gtsD – Mannose/glucose ABC transporter-ATP binding subunit, Pseudomonas putida

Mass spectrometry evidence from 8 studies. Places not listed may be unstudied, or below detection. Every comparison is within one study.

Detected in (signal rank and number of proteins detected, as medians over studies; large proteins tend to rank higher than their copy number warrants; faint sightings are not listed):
- cultured cells | rank 160 of 2100 (7 studies, 83 to 1400)

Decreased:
- p-coumarate added to D-alanine and L-malate vs D-alanine and L-malate alone [engineered Pseudomonas putida KT2440 strain grown in M9 minimal medium]: quantified only in alanine + malate (n=3)
- isoprenol vs no isoprenol [Pseudomonas putida KT2440 strain HGL0496 cultured in M9 glucose medium]: 1.8x (n=3)
- isoprenol vs no isoprenol [Pseudomonas putida KT2440 strain HGL0500 cultured in M9 glucose medium]: 2.1x (n=3)
- isoprenol vs no isoprenol [Pseudomonas putida KT2440 strain HGL0638 cultured in M9 glucose medium]: 4.2x (n=3)
- isoprenol vs no isoprenol [Pseudomonas putida KT2440 strain HGL0640 cultured in M9 glucose medium]: 1.7x (n=3)
- CRISPRi PP_0368+PP_0751+PP_0812+PP_0815 vs control strain [Pseudomonas putida KT2440 CRISPRi strains engineered for isoprenol production]: 1.8x (n=3)
- CRISPRi PP_0368+PP_0812+PP_0813+PP_0815 vs control strain [Pseudomonas putida KT2440 CRISPRi strains engineered for isoprenol production]: 1.6x (n=3)
- CRISPRi PP_0751+PP_0815+PP_4189 vs control strain [Pseudomonas putida KT2440 CRISPRi strains engineered for isoprenol production]: 1.8x (n=3)
- CRISPRi PP_0751+PP_4191 vs control strain [Pseudomonas putida KT2440 CRISPRi strains engineered for isoprenol production]: 1.8x (n=3); this study has 3 more such comparisons
- acetate vs glucose as sole carbon source [rhamnolipid-producing Pseudomonas putida JAG1 (KT2440 derivative) cells grown in M9 mineral medium]: 23x (n=5)